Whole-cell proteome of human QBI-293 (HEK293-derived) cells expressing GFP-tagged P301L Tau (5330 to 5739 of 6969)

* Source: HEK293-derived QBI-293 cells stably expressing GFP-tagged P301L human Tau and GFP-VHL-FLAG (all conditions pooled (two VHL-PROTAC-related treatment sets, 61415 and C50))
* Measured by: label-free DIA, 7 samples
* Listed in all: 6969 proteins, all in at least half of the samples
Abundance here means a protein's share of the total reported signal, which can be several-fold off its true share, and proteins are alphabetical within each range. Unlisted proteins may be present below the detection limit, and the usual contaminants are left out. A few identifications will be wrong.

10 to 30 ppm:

| gene name | protein |
| --- | --- |
| APC | Adenomatous polyposis coli protein |
| BSDC1 | BSD domain-containing protein 1 |
| CACTIN | Splicing factor Cactin |
| CAMSAP2 | Calmodulin-regulated spectrin-associated protein 2 |
| CASKIN2 | Caskin-2 |
| CCDC85C | Coiled-coil domain-containing protein 85C |
| CD47 | Leukocyte surface antigen CD47 |
| CD63 | CD63 antigen |
| CIC | Protein capicua homolog |
| CIZ1 | Cip1-interacting zinc finger protein |
| CPE | Carboxypeptidase E |
| DAB2 | Disabled homolog 2 |
| DCBLD1 | Discoidin, CUB and LCCL domain-containing protein 1 |
| DENND6A | Protein DENND6A |
| DSN1 | Kinetochore-associated protein DSN1 homolog |
| EBF3 | Transcription factor COE3 |
| EPB41L5 | Band 4.1-like protein 5 |
| EPHX2 | Bifunctional epoxide hydrolase 2 |
| FANCA | Fanconi anemia group A protein |
| FAT4 | Protocadherin Fat 4 |
| FOXJ2 | Forkhead box protein J2 |
| FOXO3 | Forkhead box protein O3 |
| GPR107 | Protein GPR107 |
| GPRASP2 | G-protein coupled receptor-associated sorting protein 2 |
| GRB10 | Growth factor receptor-bound protein 10 |
| HAUS2 | HAUS augmin-like complex subunit 2 |
| HPSE | Heparanase |
| INTS10 | Integrator complex subunit 10 |
| INTS8 | Integrator complex subunit 8 |
| ITGA3 | Integrin alpha-3 |
| LDLRAP1 | Low density lipoprotein receptor adapter protein 1 |
| LENG1 | Leukocyte receptor cluster member 1 |
| MAGED4 | Melanoma-associated antigen D4 |
| MAGI3 | Membrane-associated guanylate kinase, WW and PDZ domain-containing protein 3 |
| METTL17 | Ribosome assembly protein METTL17, mitochondrial |
| MIB1 | E3 ubiquitin-protein ligase MIB1 |
| MINK1 | Misshapen-like kinase 1 |
| MRC2 | C-type mannose receptor 2 |
| MT1X | Metallothionein-1X |
| MTMR14 | Phosphatidylinositol-3,5-bisphosphate 3-phosphatase MTMR14 |
| MYO10 | Unconventional myosin-X |
| NANP | N-acylneuraminate-9-phosphatase |
| NOMO2 | BOS complex subunit NOMO2 |
| ORC1 | Origin recognition complex subunit 1 |
| PIGX | GPI alpha-1,4-mannosyltransferase I, stabilizing subunit |
| PRMT9 | Protein arginine N-methyltransferase 9 |
| PRSS23 | Serine protease 23 |
| PTP4A2 | Protein tyrosine phosphatase type IVA 2 |
| PTPRK | Receptor-type tyrosine-protein phosphatase kappa |
| PTRH1 | Peptidyl-tRNA hydrolase |
| PXMP2 | Peroxisomal membrane protein 2 |
| RDH10 | Retinol dehydrogenase 10 |
| SDR39U1 | Epimerase family protein SDR39U1 |
| SEC22A | Vesicle-trafficking protein SEC22a |
| SENP1 | Sentrin-specific protease 1 |
| SEPTIN5 | Septin-5 |
| SETMAR | Histone-lysine N-methyltransferase SETMAR |
| SH3BGRL | Adapter SH3BGRL |
| SIPA1L2 | Signal-induced proliferation-associated 1-like protein 2 |
| SLC25A21 | Mitochondrial 2-oxodicarboxylate carrier |
| SLC38A9 | Neutral amino acid transporter 9 |
| SNIP1 | Smad nuclear-interacting protein 1 |
| SS18 | Protein SSXT |
| STK33 | Serine/threonine-protein kinase 33 |
| TAF6 | Transcription initiation factor TFIID subunit 6 |
| TAP1 | Antigen peptide transporter 1 |
| TCEAL1 | Transcription elongation factor A protein-like 1 |
| TM7SF3 | Transmembrane 7 superfamily member 3 |
| TM9SF1 | Transmembrane 9 superfamily member 1 |
| TOP3A | DNA topoisomerase 3-alpha |
| TOR1B | Torsin-1B |
| UIMC1 | BRCA1-A complex subunit RAP80 |
| WASH3P/WASH2P | Putative WAS protein family homolog 3 |
| WASH6P | WAS protein family homolog 6 |
| WBP4 | WW domain-binding protein 4 |
| WEE1 | Wee1-like protein kinase |
| WWP2 | NEDD4-like E3 ubiquitin-protein ligase WWP2 |
| XPC | DNA repair protein complementing XP-C cells |
| ZNF195 | Zinc finger protein 195 |
| ZNF280C | Zinc finger protein 280C |
| ZNF512B | Zinc finger protein 512B |
| ZNF771 | Zinc finger protein 771 |
| ZNG1A | Zinc-regulated GTPase metalloprotein activator 1A |

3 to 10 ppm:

| gene | description |
| --- | --- |
| ACD | Adrenocortical dysplasia protein homolog |
| ACSS2 | Acetyl-coenzyme A synthetase, cytoplasmic |
| ACSS3 | Acyl-CoA synthetase short-chain family member 3, mitochondrial |
| ADAM15 | Disintegrin and metalloproteinase domain-containing protein 15 |
| ADAM17 | Disintegrin and metalloproteinase domain-containing protein 17 |
| AFF4 | AF4/FMR2 family member 4 |
| AJUBA | LIM domain-containing protein ajuba |
| ALG2 | Alpha-1,3/1,6-mannosyltransferase ALG2 |
| ALS2 | Alsin |
| ANK2 | Ankyrin-2 |
| ANKRD11 | Ankyrin repeat domain-containing protein 11 |
| ANKRD26 | Ankyrin repeat domain-containing protein 26 |
| ANKRD27 | Ankyrin repeat domain-containing protein 27 |
| ANKRD40 | Ankyrin repeat domain-containing protein 40 |
| AP1G2 | AP-1 complex subunit gamma-like 2 |
| AP5M1 | AP-5 complex subunit mu-1 |
| ARHGEF16 | Rho guanine nucleotide exchange factor 16 |
| ARHGEF17 | Rho guanine nucleotide exchange factor 17 |
| ARID4B | AT-rich interactive domain-containing protein 4B |
| ARMC9 | LisH domain-containing protein ARMC9 |
| ARSB | Arylsulfatase B |
| ASB3 | Ankyrin repeat and SOCS box protein 3 |
| ASNSD1 | Asparagine synthetase domain-containing protein 1 |
| ATAD5 | ATPase family AAA domain-containing protein 5 |
| ATAT1 | Alpha-tubulin N-acetyltransferase 1 |
| ATF1 | Cyclic AMP-dependent transcription factor ATF-1 |
| ATP11B | Phospholipid-transporting ATPase IF |
| BCL7C | B-cell CLL/lymphoma 7 protein family member C |
| BCLAF3 | BCLAF1 and THRAP3 family member 3 |
| BLTP3B | Bridge-like lipid transfer protein family member 3B |
| BMP2K | BMP-2-inducible protein kinase |
| BRCA1 | Breast cancer type 1 susceptibility protein |
| BUB1 | Mitotic checkpoint serine/threonine-protein kinase BUB1 |
| BUD13 | BUD13 homolog |
| C15orf39 | Uncharacterized protein C15orf39 |
| C1orf159 | Uncharacterized protein C1orf159 |
| CAMKK2 | Calcium/calmodulin-dependent protein kinase kinase 2 |
| CAMLG | Guided entry of tail-anchored proteins factor CAMLG |
| CARD11 | Caspase recruitment domain-containing protein 11 |
| CARD19 | Caspase recruitment domain-containing protein 19 |
| CASP2 | Caspase-2 |
| CCDC106 | Coiled-coil domain-containing protein 106 |
| CCDC138 | Coiled-coil domain-containing protein 138 |
| CDAN1 | Codanin-1 |
| CDC26 | Anaphase-promoting complex subunit CDC26 |
| CDC42EP3 | Cdc42 effector protein 3 |
| CDC6 | Cell division control protein 6 homolog |
| CDCA3 | Cell division cycle-associated protein 3 |
| CDK13 | Cyclin-dependent kinase 13 |
| CDK5RAP2 | CDK5 regulatory subunit-associated protein 2 |
| CDKN2C | Cyclin-dependent kinase 4 inhibitor C |
| CEMIP2 | Cell surface hyaluronidase CEMIP2 |
| CENPH | Centromere protein H |
| CEP76 | Centrosomal protein of 76 kDa |
| CHDH | Choline dehydrogenase, mitochondrial |
| CHLSN | Protein cholesin |
| CHTF8 | Chromosome transmission fidelity protein 8 homolog |
| CKAP2L | Cytoskeleton-associated protein 2-like |
| CLASRP | CLK4-associating serine/arginine rich protein |
| CLCN3 | H(+)/Cl(-) exchange transporter 3 |
| CMTM6 | CKLF-like MARVEL transmembrane domain-containing protein 6 |
| CNOT6 | CCR4-NOT transcription complex subunit 6 |
| COL18A1 | Collagen alpha-1(XVIII) chain |
| CPLX1 | Complexin-1 |
| CPS1 | Carbamoyl-phosphate synthase [ammonia], mitochondrial |
| CREB1 | Cyclic AMP-responsive element-binding protein 1 |
| CRELD1 | Protein disulfide isomerase CRELD1 |
| CROT | Peroxisomal carnitine O-octanoyltransferase |
| CUL7 | Cullin-7 |
| CYB5R4 | Cytochrome b5 reductase 4 |
| DCUN1D4 | DCN1-like protein 4 |
| DDX11 | ATP-dependent DNA helicase DDX11 |
| DENND4C | DENN domain-containing protein 4C |
| DGLUCY | D-glutamate cyclase, mitochondrial |
| DGUOK | Deoxyguanosine kinase, mitochondrial |
| DHX32 | Putative pre-mRNA-splicing factor ATP-dependent RNA helicase DHX32 |
| DMTN | Dematin |
| DNAJC12 | DnaJ homolog subfamily C member 12 |
| DNAJC25 | DnaJ homolog subfamily C member 25 |
| DPY19L1 | Protein C-mannosyl-transferase DPY19L1 |
| DROSHA | Ribonuclease 3 |
| DXO | Decapping and exoribonuclease protein |
| DYNC2I2 | Cytoplasmic dynein 2 intermediate chain 2 |
| DYRK1A | Dual specificity tyrosine-phosphorylation-regulated kinase 1A |
| EFR3A | Protein EFR3 homolog A |
| EGFL7 | Epidermal growth factor-like protein 7 |
| EID2 | EP300-interacting inhibitor of differentiation 2 |
| EMSY | BRCA2-interacting transcriptional repressor EMSY |
| ENOSF1 | Mitochondrial enolase superfamily member 1 |
| EPC1 | Enhancer of polycomb homolog 1 |
| ERAP2 | Endoplasmic reticulum aminopeptidase 2 |
| ESRRA | Steroid hormone receptor ERR1 |
| FAM117B | Protein FAM117B |
| FAM171A2 | Protein FAM171A2 |
| FAM76B | Protein FAM76B |
| FASTKD3 | FAST kinase domain-containing protein 3, mitochondrial |
| FBRS | Probable fibrosin-1 |
| FBXW9 | F-box/WD repeat-containing protein 9 |
| FEM1B | Protein fem-1 homolog B |
| FHIP1B | FHF complex subunit HOOK-interacting protein 1B |
| FOXO3B | Forkhead box protein O3B |
| FSTL1 | Follistatin-related protein 1 |
| FTH1 | Ferritin heavy chain |
| FUCA1 | Tissue alpha-L-fucosidase |
| GALNS | N-acetylgalactosamine-6-sulfatase |
| GDAP1 | Ganglioside-induced differentiation-associated protein 1 |
| GLI2 | Zinc finger protein GLI2 |
| GLI3 | Transcriptional activator GLI3 |
| GLT8D1 | Glycosyltransferase 8 domain-containing protein 1 |
| GM2A | Ganglioside GM2 activator |
| GOLGA7 | Golgin subfamily A member 7 |
| GPR180 | Integral membrane protein GPR180 |
| GPX4 | Phospholipid hydroperoxide glutathione peroxidase GPX4 |
| GSKIP | GSK3B-interacting protein |
| HECTD4 | Probable E3 ubiquitin-protein ligase HECTD4 |
| HERC1 | Probable E3 ubiquitin-protein ligase HERC1 |
| HGSNAT | Heparan-alpha-glucosaminide N-acetyltransferase |
| HIRA | Protein HIRA |
| HLA-B | HLA class I histocompatibility antigen, B alpha chain |
| HSF1 | Heat shock factor protein 1 |
| HYCC1 | Hyccin |
| IFT57 | Intraflagellar transport protein 57 homolog |
| INPP5A | Inositol polyphosphate-5-phosphatase A |
| INSR | Insulin receptor |
| INTS4 | Integrator complex subunit 4 |
| IRS1 | Insulin receptor substrate 1 |
| JPH1 | Junctophilin-1 |
| KAT5 | Histone acetyltransferase KAT5 |
| KBTBD11 | Kelch repeat and BTB domain-containing protein 11 |
| KCTD2 | BTB/POZ domain-containing protein KCTD2 |
| KCTD20 | BTB/POZ domain-containing protein KCTD20 |
| KCTD21 | BTB/POZ domain-containing protein KCTD21 |
| KCTD9 | BTB/POZ domain-containing protein KCTD9 |
| KDM6A | Lysine-specific demethylase 6A |
| KIAA0930 | Uncharacterized protein KIAA0930 |
| KIAA1217 | Sickle tail protein homolog |
| KIAA1671 | Uncharacterized protein KIAA1671 |
| KIF3B | Kinesin-like protein KIF3B |
| KIF7 | Kinesin-like protein KIF7 |
| KLF16 | Krueppel-like factor 16 |
| KLHL7 | Kelch-like protein 7 |
| KMT2A | Histone-lysine N-methyltransferase 2A |
| KNSTRN | Small kinetochore-associated protein |
| L3MBTL3 | Lethal(3)malignant brain tumor-like protein 3 |
| LAMB2 | Laminin subunit beta-2 |
| LENG8 | Leukocyte receptor cluster member 8 |
| LIN54 | Protein lin-54 homolog |
| LONP2 | Lon protease homolog 2, peroxisomal |
| MACO1 | Macoilin |
| MAP4K3 | Mitogen-activated protein kinase kinase kinase kinase 3 |
| MAPK9 | Mitogen-activated protein kinase 9 |
| MCM8 | DNA helicase MCM8 |
| MED12 | Mediator of RNA polymerase II transcription subunit 12 |
| MED13 | Mediator of RNA polymerase II transcription subunit 13 |
| MMP14 | Matrix metalloproteinase-14 |
| MPC2 | Mitochondrial pyruvate carrier 2 |
| MPZL1 | Myelin protein zero-like protein 1 |
| MRTFA | Myocardin-related transcription factor A |
| MSL1 | Male-specific lethal 1 homolog |
| MTNAP1 | Mitochondrial nucleoid-associated protein 1 |
| MYADM | Myeloid-associated differentiation marker |
| MYCBP2 | E3 ubiquitin-protein ligase MYCBP2 |
| MYO19 | Unconventional myosin-XIX |
| NACC2 | Nucleus accumbens-associated protein 2 |
| NAPRT | Nicotinate phosphoribosyltransferase |
| NAT1 | Arylamine N-acetyltransferase 1 |
| NCBP2AS2 | Protein NCBP2AS2 |
| NCOA2 | Nuclear receptor coactivator 2 |
| NCOA6 | Nuclear receptor coactivator 6 |
| NCOA7 | Nuclear receptor coactivator 7 |
| NDUFA1 | NADH dehydrogenase [ubiquinone] 1 alpha subcomplex subunit 1 |
| NEBL | Nebulette |
| NEDD4 | E3 ubiquitin-protein ligase NEDD4 |
| NEURL4 | Neuralized-like protein 4 |
| NFIB | Nuclear factor 1 B-type |
| NFRKB | Nuclear factor related to kappa-B-binding protein |
| NIPSNAP3A | Protein NipSnap homolog 3A |
| NKTR | NK-tumor recognition protein |
| NRDE2 | Nuclear exosome regulator NRDE2 |
| NUFIP1 | FMR1-interacting protein NUFIP1 |
| OXR1 | Oxidation resistance protein 1 |
| P4HTM | Transmembrane prolyl 4-hydroxylase |
| PARP14 | Protein mono-ADP-ribosyltransferase PARP14 |
| PARP16 | Protein mono-ADP-ribosyltransferase PARP16 |
| PARS2 | Probable proline--tRNA ligase, mitochondrial |
| PBX1/PBX2 | Pre-B-cell leukemia transcription factor 1 |
| PCYOX1L | Prenylcysteine oxidase 1-like |
| PDE6D | Retinal rod rhodopsin-sensitive cGMP 3',5'-cyclic phosphodiesterase subunit delta |
| PDSS1 | All trans-polyprenyl-diphosphate synthase PDSS1 |
| PDZD8 | PDZ domain-containing protein 8 |
| PEX16 | Peroxisomal membrane protein PEX16 |
| PFKFB3 | 6-phosphofructo-2-kinase/fructose-2,6-bisphosphatase 3 |
| PHKA1 | Phosphorylase b kinase regulatory subunit alpha, skeletal muscle isoform |
| PI4K2B | Phosphatidylinositol 4-kinase type 2-beta |
| PIK3R2 | Phosphatidylinositol 3-kinase regulatory subunit beta |
| PINX1 | PIN2/TERF1-interacting telomerase inhibitor 1 |
| PKN3 | Serine/threonine-protein kinase N3 |
| PLA2G15 | Lysosomal phospholipase A and acyltransferase |
| PLA2G4A | Cytosolic phospholipase A2 |
| PLCD3 | 1-phosphatidylinositol 4,5-bisphosphate phosphodiesterase delta-3 |
| PLCG2 | 1-phosphatidylinositol 4,5-bisphosphate phosphodiesterase gamma-2 |
| PLEKHF1 | Pleckstrin homology domain-containing family F member 1 |
| PLEKHM2 | Pleckstrin homology domain-containing family M member 2 |
| PMS1 | PMS1 protein homolog 1 |
| PNPLA4 | Patatin-like phospholipase domain-containing protein 4 |
| POLR2M | DNA-directed RNA polymerase II subunit GRINL1A |
| PPM1E | Protein phosphatase 1E |
| PRMT6 | Protein arginine N-methyltransferase 6 |
| PROSER1 | Proline and serine-rich protein 1 |
| PRPF18 | Pre-mRNA-splicing factor 18 |
| PRR12 | Proline-rich protein 12 |
| PRUNE1 | Exopolyphosphatase PRUNE1 |
| PTPN14 | Tyrosine-protein phosphatase non-receptor type 14 |
| PUS7L | Pseudouridylate synthase PUS7L |
| PXK | PX domain-containing protein kinase-like protein |
| R3HDM2 | R3H domain-containing protein 2 |
| RAB31 | Ras-related protein Rab-31 |
| RAB36 | Ras-related protein Rab-36 |
| RAB8B | Ras-related protein Rab-8B |
| RABGAP1L | Rab GTPase-activating protein 1-like |
| RAD1 | Cell cycle checkpoint protein RAD1 |
| RAD54B | DNA repair and recombination protein RAD54B |
| RAI1 | Retinoic acid-induced protein 1 |
| RAP2A | Ras-related protein Rap-2a |
| RAPH1 | Ras-associated and pleckstrin homology domains-containing protein 1 |
| RASSF2 | Ras association domain-containing protein 2 |
| RB1 | Retinoblastoma-associated protein |
| RBFOX2 | RNA binding protein fox-1 homolog 2 |
| RBM47 | RNA-binding protein 47 |
| RBM6 | RNA-binding protein 6 |
| RBPMS | RNA-binding protein with multiple splicing |
| RC3H1 | Roquin-1 |
| REEP3 | Receptor expression-enhancing protein 3 |
| RETSAT | All-trans-retinol 13,14-reductase |
| RFLNB | Refilin-B |
| RIC8B | Chaperone Ric-8B |
| RMC1 | Regulator of MON1-CCZ1 complex |
| RMND1 | Required for meiotic nuclear division protein 1 homolog |
| RNF167 | E3 ubiquitin-protein ligase RNF167 |
| RNF220 | E3 ubiquitin-protein ligase RNF220 |
| RNF31 | E3 ubiquitin-protein ligase RNF31 |
| RNPC3 | RNA-binding region-containing protein 3 |
| RPUSD2 | Pseudouridylate synthase RPUSD2 |
| RTN4RL2 | Reticulon-4 receptor-like 2 |
| RWDD1 | RWD domain-containing protein 1 |
| SAT2 | Thialysine N-epsilon-acetyltransferase |
| SCFD2 | Sec1 family domain-containing protein 2 |
| SEC11C | Signal peptidase complex catalytic subunit SEC11C |
| SEPTIN3 | Neuronal-specific septin-3 |
| SETD1A | Histone-lysine N-methyltransferase SETD1A |
| SHISA2 | Protein shisa-2 homolog |
| SHPRH | E3 ubiquitin-protein ligase SHPRH |
| SHROOM1 | Protein Shroom1 |
| SLC25A14 | Brain mitochondrial carrier protein 1 |
| SLC25A32 | Solute carrier family 25 member 32 |
| SLC2A6 | Solute carrier family 2, facilitated glucose transporter member 6 |
| SLC6A15 | Sodium-dependent neutral amino acid transporter B(0)AT2 |
| SMARCD3 | SWI/SNF-related matrix-associated actin-dependent regulator of chromatin subfamily D member 3 |
| SMG6 | Telomerase-binding protein EST1A |
| SMTN | Smoothelin |
| SMURF2 | E3 ubiquitin-protein ligase SMURF2 |
| SNAPC2 | snRNA-activating protein complex subunit 2 |
| SNAPC4 | snRNA-activating protein complex subunit 4 |
| SNAPC5 | snRNA-activating protein complex subunit 5 |
| SNTA1 | Alpha-1-syntrophin |
| SPAG1 | Sperm-associated antigen 1 |
| SPRYD7 | SPRY domain-containing protein 7 |
| SQOR | Sulfide:quinone oxidoreductase, mitochondrial |
| SREK1IP1 | Protein SREK1IP1 |
| SRFBP1 | Serum response factor-binding protein 1 |
| SRRM1 | Serine/arginine repetitive matrix protein 1 |
| SRXN1 | Sulfiredoxin-1 |
| SSH3 | Protein phosphatase Slingshot homolog 3 |
| SSX2IP | Afadin- and alpha-actinin-binding protein |
| STAT6 | Signal transducer and activator of transcription 6 |
| STX10 | Syntaxin-10 |
| SUOX | Sulfite oxidase, mitochondrial |
| SUPT3H | Transcription initiation protein SPT3 homolog |
| SUV39H1 | Histone-lysine N-methyltransferase SUV39H1 |
| SYNJ2 | Synaptojanin-2 |
| TANC1 | Protein TANC1 |
| TAP2 | Antigen peptide transporter 2 |
| TEDC1 | Tubulin epsilon and delta complex protein 1 |
| TERF2 | Telomeric repeat-binding factor 2 |
| THEM4 | Acyl-coenzyme A thioesterase THEM4 |
| TIMM21 | Mitochondrial import inner membrane translocase subunit Tim21 |
| TMEM126B | Complex I assembly factor TMEM126B, mitochondrial |
| TP53I11 | Tumor protein p53-inducible protein 11 |
| TPGS1 | Tubulin polyglutamylase complex subunit 1 |
| TPPP3 | Tubulin polymerization-promoting protein family member 3 |
| TPRN | Taperin |
| TRADD | Tumor necrosis factor receptor type 1-associated DEATH domain protein |
| TRAF7 | E3 ubiquitin-protein ligase TRAF7 |
| TRAM1 | Translocating chain-associated membrane protein 1 |
| TRIP11 | Thyroid receptor-interacting protein 11 |
| TRIT1 | tRNA dimethylallyltransferase |
| TRPC4AP | Short transient receptor potential channel 4-associated protein |
| TSC22D4 | TSC22 domain family protein 4 |
| TTC7B | Tetratricopeptide repeat protein 7B |
| TULP3 | Tubby-related protein 3 |
| TUSC1 | Tumor suppressor candidate gene 1 protein |
| TUSC2 | Tumor suppressor candidate 2 |
| TXNL4B | Thioredoxin-like protein 4B |
| UEVLD | Ubiquitin-conjugating enzyme E2 variant 3 |
| ULBP3 | UL16-binding protein 3 |
| USP33 | Ubiquitin carboxyl-terminal hydrolase 33 |
| USP38 | Ubiquitin carboxyl-terminal hydrolase 38 |
| VAMP4 | Vesicle-associated membrane protein 4 |
| VANGL1 | Vang-like protein 1 |
| VEZF1 | Vascular endothelial zinc finger 1 |
| VPS39 | Vam6/Vps39-like protein |
| WDR44 | WD repeat-containing protein 44 |
| WDR45 | WD repeat domain phosphoinositide-interacting protein 4 |
| WDR7 | WD repeat-containing protein 7 |
| WDR83 | WD repeat domain-containing protein 83 |
| WFS1 | Wolframin |
| WLS | Protein wntless homolog |
| WRN | Bifunctional 3'-5' exonuclease/ATP-dependent helicase WRN |
| WWP1 | NEDD4-like E3 ubiquitin-protein ligase WWP1 |
| XPA | DNA repair protein complementing XP-A cells |
| ZCCHC10 | Zinc finger CCHC domain-containing protein 10 |
| ZCCHC17 | Zinc finger CCHC domain-containing protein 17 |
| ZNF146 | Zinc finger protein OZF |
| ZNF274 | Neurotrophin receptor-interacting factor homolog |
| ZNF280B | Zinc finger protein 280B |
| ZNF687 | Zinc finger protein 687 |
| ZNF830 | Zinc finger protein 830 |